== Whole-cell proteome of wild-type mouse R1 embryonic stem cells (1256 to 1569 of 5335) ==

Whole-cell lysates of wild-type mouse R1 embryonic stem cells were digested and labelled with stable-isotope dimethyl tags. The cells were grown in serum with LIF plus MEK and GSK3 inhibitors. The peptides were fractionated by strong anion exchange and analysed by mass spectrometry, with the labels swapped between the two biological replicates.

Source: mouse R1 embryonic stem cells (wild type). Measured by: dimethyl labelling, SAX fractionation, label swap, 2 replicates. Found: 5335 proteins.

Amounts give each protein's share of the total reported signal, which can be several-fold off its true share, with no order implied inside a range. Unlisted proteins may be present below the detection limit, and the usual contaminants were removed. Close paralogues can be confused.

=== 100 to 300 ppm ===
Symbol,Description
Acot9/Acot10,"Acyl-coenzyme A thioesterase 9, mitochondrial"
Actr1a,Alpha-centractin
Aldh7a1,Alpha-aminoadipic semialdehyde dehydrogenase
Arhgap1,Rho GTPase-activating protein 1
Arih2,E3 ubiquitin-protein ligase ARIH2
Arl1,ADP-ribosylation factor-like protein 1
Arl6,ADP-ribosylation factor-like protein 6
Asah1,Acid ceramidase
Asl,Argininosuccinate lyase
Atp5pf,"ATP synthase peripheral stalk subunit F6, mitochondrial"
Bcas2,Pre-mRNA-splicing factor SPF27
Bckdha,"2-oxoisovalerate dehydrogenase subunit alpha, mitochondrial"
Bpnt1,"3'(2'),5'-bisphosphate nucleotidase 1"
Cald1,Caldesmon 1
Carm1,Histone-arginine methyltransferase CARM1
Ccnh,Cyclin-H
Cd81,CD81 antigen
Celf1,CUGBP Elav-like family member 1
Col18a1,Collagen alpha-1(XVIII) chain
Copg2,Coatomer subunit gamma-2
Cox6c,Cytochrome c oxidase subunit 6C
Cox7a2,"Cytochrome c oxidase subunit 7A2, mitochondrial"
Crkl,Crk-like protein
Cryz,Quinone oxidoreductase
Cttn,Src substrate cortactin
Dazap1,DAZ-associated protein 1
Dhx29,ATP-dependent RNA helicase DHX29
Dnajb11,DnaJ homolog subfamily B member 11
Dnajb6/Dnajb7,DnaJ homolog subfamily B member 6
Ehd4,EH domain-containing protein 4
Eif4a2,Eukaryotic initiation factor 4A-II
Eml4,Echinoderm microtubule-associated protein-like 4
Exosc10,Exosome complex component 10
Fkbp9,Peptidyl-prolyl cis-trans isomerase FKBP9
Gabpa,GA-binding protein alpha chain
Gcat,"2-amino-3-ketobutyrate coenzyme A ligase, mitochondrial"
Get4,Golgi to ER traffic protein 4 homolog
Gipc1,PDZ domain-containing protein GIPC1
Gnpnat1,Glucosamine 6-phosphate N-acetyltransferase
Grhpr,Glyoxylate reductase/hydroxypyruvate reductase
Gtpbp1,GTP-binding protein 1
Hnrnpul2,Heterogeneous nuclear ribonucleoprotein U-like protein 2
Hypk,Huntingtin-interacting protein K
Igbp1,Immunoglobulin-binding protein 1
Ints3,Integrator complex subunit 3
Itgb1,Integrin beta-1
Mesd,LRP chaperone MESD
Mvp,Major vault protein
Nudcd2,NudC domain-containing protein 2
Nufip2,FMR1-interacting protein NUFIP2
Nup153,Nuclear pore complex protein Nup153
Nup210,Nuclear pore membrane glycoprotein 210
Nup37,Nucleoporin Nup37
Pcyox1,Prenylcysteine oxidase 1
Pdcl3,Phosducin-like protein 3
Pfdn6,Prefoldin subunit 6
Phax,Phosphorylated adapter RNA export protein
Pik3r4,Phosphoinositide 3-kinase regulatory subunit 4
Plec,Plectin
Plk1,Serine/threonine-protein kinase PLK1
Pml,Protein PML
Poldip2,Polymerase delta-interacting protein 2
Pop1,"Processing of precursor 1, ribonuclease P/MRP family, (S. cerevisiae)"
Ppp1cc,Serine/threonine-protein phosphatase PP1-gamma catalytic subunit
Ppp2r1b,Serine/threonine-protein phosphatase 2A 65 kDa regulatory subunit A beta isoform
Ppp4c,Serine/threonine-protein phosphatase 4 catalytic subunit
Ppp6c,Serine/threonine-protein phosphatase 6 catalytic subunit
Prpsap1,Phosphoribosyl pyrophosphate synthase-associated protein 1
Psma2,Proteasome subunit alpha type-2
Ptcd3,Small ribosomal subunit protein mS39
Ptk7,Inactive tyrosine-protein kinase 7
Ptpn23,Tyrosine-protein phosphatase non-receptor type 23
Rab11b/Rab11a,Ras-related protein Rab-11B
Rab23,Ras-related protein Rab-23
Rabggta,Geranylgeranyl transferase type-2 subunit alpha
Raver1,Ribonucleoprotein PTB-binding 1
Rbm27,RNA-binding protein 27
Rcor2,REST corepressor 2
Rfc1,Replication factor C subunit 1
Rnps1,RNA-binding protein with serine-rich domain 1
Rpa2,Replication protein A 32 kDa subunit
Sde2,Splicing regulator SDE2
Skic3,Superkiller complex protein 3
Snw1,SNW domain-containing protein 1
Snx3,Sorting nexin-3
Spcs2,Signal peptidase complex subunit 2
Stk24/Stk26,Serine/threonine-protein kinase 24
Stxbp2,Syntaxin-binding protein 2
Sumo2/Sumo3,Small ubiquitin-related modifier 2
Tcof1,Treacle protein
Tfcp2l1,Transcription factor CP2-like protein 1
Tfip11,Tuftelin-interacting protein 11
Timm13,Mitochondrial import inner membrane translocase subunit Tim13
Tmpo,"Lamina-associated polypeptide 2, isoforms alpha/zeta"
Triml2,TU4 isoform A
Tsfm,"Elongation factor Ts, mitochondrial"
Txnl4a,Thioredoxin-like protein 4A
Txnrd1,"Thioredoxin reductase 1, cytoplasmic"
Ubtf,Nucleolar transcription factor 1
Xab2,Pre-mRNA-splicing factor SYF1
Xpo4,Exportin-4
Zw10,Centromere/kinetochore protein zw10 homolog
Zwilch,Protein zwilch homolog

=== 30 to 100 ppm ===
Gene,Description
Acaa2,"3-ketoacyl-CoA thiolase, mitochondrial"
Acad9,"Complex I assembly factor ACAD9, mitochondrial"
Acads,"Short-chain specific acyl-CoA dehydrogenase, mitochondrial"
Acot7,Cytosolic acyl coenzyme A thioester hydrolase
Acsl3,Fatty acid CoA ligase Acsl3
Acy1,Aminoacylase-1
Afg3l2,Mitochondrial inner membrane m-AAA protease component AFG3L2
Aimp2,Aminoacyl tRNA synthase complex-interacting multifunctional protein 2
Aip,AH receptor-interacting protein
Alad,Delta-aminolevulinic acid dehydratase
Aldh1l1,Cytosolic 10-formyltetrahydrofolate dehydrogenase
Anapc1,Anaphase-promoting complex subunit 1
Anxa11,Annexin A11
Apeh,Acylamino-acid-releasing enzyme
Arhgef1,Rho guanine nucleotide exchange factor 1
Arid1a,AT-rich interactive domain-containing protein 1A
Armc6,Armadillo repeat-containing protein 6
Arpc1b,Actin-related protein 2/3 complex subunit 1B
Arpc5,Actin-related protein 2/3 complex subunit 5
Arpc5l,Actin-related protein 2/3 complex subunit 5-like protein
Atp2b1,Plasma membrane calcium-transporting ATPase 1
Atp6v0d1,V-type proton ATPase subunit d 1
Bcam,Basal cell adhesion molecule
Bid,BH3-interacting domain death agonist
Bola2,BolA-like protein 2
Btf3,Transcription factor BTF3
Bub1b,Mitotic checkpoint serine/threonine-protein kinase BUB1 beta
Cbr1,Carbonyl reductase [NADPH] 1
Ccnb1,G2/mitotic-specific cyclin-B1
Cd2ap,CD2-associated protein
Cdc16,Cell division cycle protein 16 homolog
Cdh1,Cadherin-1
Cdk2,Cyclin-dependent kinase 2
Chd8,Chromodomain-helicase-DNA-binding protein 8
Ckmt1,"Creatine kinase U-type, mitochondrial"
Clasp1,CLIP-associating protein 1
Coa7,Cytochrome c oxidase assembly factor 7
Cox6b1,Cytochrome c oxidase subunit 6B1
Cpsf2,Cleavage and polyadenylation specificity factor subunit 2
Cstf3,Cleavage stimulation factor subunit 3
Ctr9,RNA polymerase-associated protein CTR9 homolog
Ctsb,Cathepsin B
Ddx47,Probable ATP-dependent RNA helicase DDX47
Dhx36,ATP-dependent DNA/RNA helicase DHX36
Dicer1,Endoribonuclease Dicer
Dlst,"Dihydrolipoyllysine-residue succinyltransferase component of 2-oxoglutarate dehydrogenase complex, mitochondrial"
Dohh,Deoxyhypusine hydroxylase
Dpm1,Dolichol-phosphate mannosyltransferase subunit 1
Eci1,"Enoyl-CoA delta isomerase 1, mitochondrial"
Ecpas,Proteasome adapter and scaffold protein ECM29
Eefsec,Selenocysteine-specific elongation factor
Eif2d,Eukaryotic translation initiation factor 2D
Elac2,Zinc phosphodiesterase ELAC protein 2
Epha2,Ephrin type-A receptor 2
Erp44,Endoplasmic reticulum resident protein 44
Exoc4,Exocyst complex component 4
Exosc9,Exosome complex component RRP45
Faf1,FAS-associated factor 1
Faf2,FAS-associated factor 2
Fbxo22,F-box only protein 22
Fdft1,Squalene synthase
Ftl1,Ferritin
Gab1,GRB2-associated-binding protein 1
Galk1,Galactokinase
Gapvd1,GTPase-activating protein and VPS9 domain-containing protein 1
Gbf1,Golgi-specific brefeldin A-resistance guanine nucleotide exchange factor 1
Gfm2,"Ribosome-releasing factor 2, mitochondrial"
Gfpt2,Glutamine--fructose-6-phosphate aminotransferase [isomerizing] 2
Gfus,GDP-L-fucose synthase
Gigyf2,GRB10-interacting GYF protein 2
Gna13,Guanine nucleotide-binding protein subunit alpha-13
Gnl3l,Guanine nucleotide-binding protein-like 3-like protein
Gpc4,Glypican-4
Gpt2,Alanine aminotransferase 2
Gtf2e1,General transcription factor IIE subunit 1
H1-5,Histone H1.5
Hdac6,Protein deacetylase HDAC6
Hexb,Beta-hexosaminidase subunit beta
Hibadh,"3-hydroxyisobutyrate dehydrogenase, mitochondrial"
Hk1,Hexokinase-1
Ints1,Integrator complex subunit 1
Ints4,Integrator complex subunit 4
Ipo8,Importin-8
Isoc1,Isochorismatase domain-containing protein 1
Kpna4,Importin subunit alpha-3
Lasp1,LIM and SH3 domain protein 1
Lin28a,Protein lin-28 homolog A
Lmnb2,Lamin-B2
Lsm4,U6 snRNA-associated Sm-like protein LSm4
Marcksl1,MARCKS-related protein
Melk,Maternal embryonic leucine zipper kinase
Mindy1,Ubiquitin carboxyl-terminal hydrolase MINDY-1
Mmut,"Methylmalonyl-CoA mutase, mitochondrial"
Morf4l2,Mortality factor 4-like protein 2
Mre11,Double-strand break repair protein MRE11
Mrps23,Small ribosomal subunit protein mS23
Mrps27,Small ribosomal subunit protein mS27
Mrto4,mRNA turnover protein 4 homolog
Mtmr9,Myotubularin-related protein 9
Mtor,Serine/threonine-protein kinase mTOR
Mvd,Diphosphomevalonate decarboxylase
Mydgf,Myeloid-derived growth factor
Myef2,Myelin expression factor 2
Myl6,Myosin light polypeptide 6
Myof,Myoferlin
Ndc1,Nucleoporin NDC1
Ndc80,Kinetochore protein NDC80 homolog
Ndufa13,NADH dehydrogenase [ubiquinone] 1 alpha subcomplex subunit 13
Ndufa9,"NADH dehydrogenase [ubiquinone] 1 alpha subcomplex subunit 9, mitochondrial"
Ndufs2,"NADH dehydrogenase [ubiquinone] iron-sulfur protein 2, mitochondrial"
Nipsnap1,Protein NipSnap homolog 1
Nle1,Notchless protein homolog 1
Nolc1,Nucleolar and coiled-body phosphoprotein 1
Nomo1,BOS complex subunit NOMO1
Nop16,Nucleolar protein 16
Nop56,Nucleolar protein 56
Nub1,NEDD8 ultimate buster 1
Nucb1,Nucleobindin-1
Nucks1,Nuclear ubiquitous casein and cyclin-dependent kinase substrate 1
Nudt16l1,Tudor-interacting repair regulator protein
Nudt5,ADP-sugar pyrophosphatase
Nup43,Nucleoporin Nup43
Nup85,Nuclear pore complex protein Nup85
Oga,Protein O-GlcNAcase
Ogfod1,Prolyl 3-hydroxylase OGFOD1
Opa1,"Dynamin-like GTPase OPA1, mitochondrial"
Pdcd6,Programmed cell death protein 6
Pde12,"2',5'-phosphodiesterase 12"
Pds5b,Sister chromatid cohesion protein PDS5 homolog B
Pes1,Pescadillo homolog
Pex5,Peroxisomal targeting signal 1 receptor
Pitpna,Phosphatidylinositol transfer protein alpha isoform
Pmpcb,Mitochondrial-processing peptidase subunit beta
Pnpt1,"Polyribonucleotide nucleotidyltransferase 1, mitochondrial"
Pold2,DNA polymerase delta subunit 2
Ppa2,"Inorganic pyrophosphatase 2, mitochondrial"
Ppie,Peptidyl-prolyl cis-trans isomerase E
Prc1,Protein regulator of cytokinesis 1
Pspc1,Paraspeckle component 1
Pus1,Pseudouridylate synthase 1 homolog
Pym1,Partner of Y14 and mago
Qki,KH domain-containing RNA-binding protein QKI
Qrich1,Transcriptional regulator QRICH1
Qtrt1,Queuine tRNA-ribosyltransferase catalytic subunit 1
Rab8a,Ras-related protein Rab-8A
Rab9a,Ras-related protein Rab-9A
Rad21,Double-strand-break repair protein rad21 homolog
Ralb,Ras-related protein Ral-B
Rbm10,RNA-binding protein 10
Rbm14,RNA-binding protein 14
Rbm26,RNA-binding protein 26
Rfc2,Replication factor C subunit 2
Rnpep,Aminopeptidase B
Rpl36a,Large ribosomal subunit protein eL42
Rps15,Small ribosomal subunit protein uS19
Rps23,Small ribosomal subunit protein uS12
Safb,Scaffold attachment factor B1
Scp2,Sterol carrier protein 2
Sec24c,"Sec24 related gene family, member C (S. cerevisiae)"
Senp3,Sentrin-specific protease 3
Serpinh1,Serpin H1
Sfxn1,Sideroflexin-1
Sh3gl1,Endophilin-A2
Slc4a1ap,"Solute carrier family 4 (anion exchanger), member 1, adaptor protein"
Slk,STE20-like serine/threonine-protein kinase
Smap,Small acidic protein
Smarca4,SWI/SNF-related matrix-associated actin-dependent regulator of chromatin subfamily A member 4
Smchd1,Structural maintenance of chromosomes flexible hinge domain-containing protein 1
Smpd4,Sphingomyelin phosphodiesterase 4
Smyd5,Protein-lysine N-trimethyltransferase SMYD5
Snrpe,Small nuclear ribonucleoprotein E
Snu13,NHP2-like protein 1
Snx1,Sorting nexin-1
Snx6,Sorting nexin-6
Spc24,Kinetochore protein Spc24
Src,Proto-oncogene tyrosine-protein kinase Src
Srp9,Signal recognition particle 9 kDa protein
Srpra,Signal recognition particle receptor subunit alpha
Ssr1,Translocon-associated protein subunit alpha
Ssu72,RNA polymerase II subunit A C-terminal domain phosphatase SSU72
Strn3,Striatin-3
Tacc3,Transforming acidic coiled-coil-containing protein 3
Tln2,Talin 2
Tm9sf3,Transmembrane 9 superfamily member 3
Tmem209,Transmembrane protein 209
Tmem33,Transmembrane protein 33
Top1,DNA topoisomerase 1
Tra2b,Transformer-2 protein homolog beta
Trim71,E3 ubiquitin-protein ligase TRIM71
Trmt112,Multifunctional methyltransferase subunit TRM112-like protein
Trmt2a,tRNA (uracil-5-)-methyltransferase homolog A
Ttc27,Tetratricopeptide repeat protein 27
Ttc39b,Tetratricopeptide repeat protein 39B
Ttn,Titin
Tubg1/Tubg2,Tubulin gamma-1 chain
Tubgcp2,Gamma-tubulin complex component 2
Txlna,Alpha-taxilin
Txndc9,Thioredoxin domain-containing protein 9
Ube2d3/Ube2d2,Ubiquitin-conjugating enzyme E2 D3
Ubfd1,Ubiquitin domain-containing protein UBFD1
Ubqln4,Ubiquilin-4
Ufd1,Ubiquitin recognition factor in ER-associated degradation protein 1
Vapb,Vesicle-associated membrane protein-associated protein B
Vta1,Vacuolar protein sorting-associated protein VTA1 homolog
Washc5,WASH complex subunit 5
Wdr6,tRNA (34-2'-O)-methyltransferase regulator WDR6
Wdr62,WD repeat-containing protein 62
Zc3h11a,Zinc finger CCCH domain-containing protein 11A
Zc3h15,Zinc finger CCCH domain-containing protein 15
Znf207,BUB3-interacting and GLEBS motif-containing protein ZNF207
Znf622,Cytoplasmic 60S subunit biogenesis factor ZNF622